== Pro-Hyp ==

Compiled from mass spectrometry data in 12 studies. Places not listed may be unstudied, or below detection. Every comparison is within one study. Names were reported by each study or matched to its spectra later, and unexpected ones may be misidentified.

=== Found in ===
blood serum (Homo sapiens)	3 studies
urine (Homo sapiens)	2 studies
A549 cells (Homo sapiens)	1 study
A549 cells (Homo sapiens with Rickettsia parkeri)	1 study
T cells (Homo sapiens)	1 study
IMR-90 cells (Homo sapiens)	1 study
blood plasma (Mus musculus)	1 study
lung airways (Mus musculus)	1 study
cecal contents (Mus musculus)	1 study
cecal contents (Mus musculus with Eggerthella lenta)	1 study
large intestine contents (Mus musculus)	1 study
large intestine contents (Mus musculus with Eggerthella lenta)	1 study
small intestine contents (Mus musculus)	1 study
small intestine contents (Mus musculus with Eggerthella lenta)	1 study
embryonic liver (Mus musculus)	1 study
embryonic cerebrospinal fluid (Mus musculus)	1 study
blood serum (Mus musculus)	1 study
small intestine lumen (microbial community with Homo sapiens)	1 study
stool (microbial community with Homo sapiens)	1 study

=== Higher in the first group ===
exosomes containing CtBP2 vs exosomes lacking CtBP2 [human IMR90 fibroblasts treated with mouse embryonic fibroblast exosomes]: 1.6x (n=3)